## Arabidopsis thaliana At4g14342 – Uncharacterized protein At4g14342

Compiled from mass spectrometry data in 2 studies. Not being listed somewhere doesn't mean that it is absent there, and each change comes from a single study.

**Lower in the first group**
- Arabidopsis thaliana Col-0 plants | nitrogen starvation vs control with nitrogen | 1.8-fold (n=4)
- Arabidopsis thaliana plants | nitrogen starvation vs control with nitrogen, in atg5 knockout | 2.6-fold (n=4)
- Arabidopsis thaliana plants | nitrogen starvation vs control with nitrogen, in atg7 knockout | 2.2-fold (n=4)

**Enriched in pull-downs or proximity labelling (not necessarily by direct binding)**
- anti-GFP pull-downs from nuclear extracts of induced inflorescences of Arabidopsis thaliana pSPL:SPL-GFP pAP1:AP1-GR ap1 cal plants at 9 days after induction vs nuclear extracts of induced inflorescences of Arabidopsis thaliana pSPL:SPL-GFP pAP1:AP1-GR ap1 cal plants at 9 days after induction | SPL-GFP anti-GFP pull-down vs input | 9.2-fold (n=4)